**Sus scrofa ADP-ribosyl cyclase/cyclic ADP-ribose hydrolase 1 (CD38) [A0A5G2QDP6]**

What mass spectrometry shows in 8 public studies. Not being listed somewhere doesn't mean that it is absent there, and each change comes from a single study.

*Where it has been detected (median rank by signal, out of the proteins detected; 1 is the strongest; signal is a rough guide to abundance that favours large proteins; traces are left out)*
peripheral blood mononuclear cells	#700 of 2800 (1 study)
proximal colon	#1400 of 3500 (1 study)
caudate nucleus	#1800 of 5100 (1 study)
endometrium	#2200 of 5100 (1 study)
lung	#2500 of 6100 (1 study)
jejunum	#2000 of 3500 (1 study)
cecum	#2100 of 3500 (1 study)
cerebral cortex	#2600 of 4600 (1 study)
lung	#2900 of 4600 (1 study)
pancreatic ductal organoids	#4300 of 8300 (1 study)
anterior pituitary cells	#4500 of 6400 (1 study)